Title: Bronchoalveolar lavage proteome of global Thbs1 knockout versus wild-type mice after Pseudomonas aeruginosa infection

Global thrombospondin-1 knockout mice and wild-type C57BL/6 mice were infected intratracheally with Pseudomonas aeruginosa, and their bronchoalveolar lavage fluid was compared 20 hours later. Thrombospondin-1 is a matricellular glycoprotein abundant in platelet alpha granules that contributes to provisional matrix formation after lung injury.

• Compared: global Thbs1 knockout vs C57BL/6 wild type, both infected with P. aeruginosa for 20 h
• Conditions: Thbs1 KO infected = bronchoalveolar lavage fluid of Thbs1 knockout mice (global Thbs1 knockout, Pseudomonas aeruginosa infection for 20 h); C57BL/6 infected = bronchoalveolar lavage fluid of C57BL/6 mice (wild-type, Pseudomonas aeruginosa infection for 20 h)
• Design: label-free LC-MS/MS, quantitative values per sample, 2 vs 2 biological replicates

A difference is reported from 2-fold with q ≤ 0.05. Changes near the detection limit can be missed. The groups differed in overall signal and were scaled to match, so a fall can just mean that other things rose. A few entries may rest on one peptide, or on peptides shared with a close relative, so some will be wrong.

Of 3536 proteins tested, none was higher and 1 lower in “Thbs1 KO infected” than in “C57BL/6 infected”.

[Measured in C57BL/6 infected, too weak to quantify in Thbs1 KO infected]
Thbs1 (Thrombospondin-1): 2/2 replicates.

Thrombospondin-1 itself is detected in wild-type lavage and not detected in the knockout, confirming the genotype. With only two mice per genotype, the comparison has little power to detect other differences.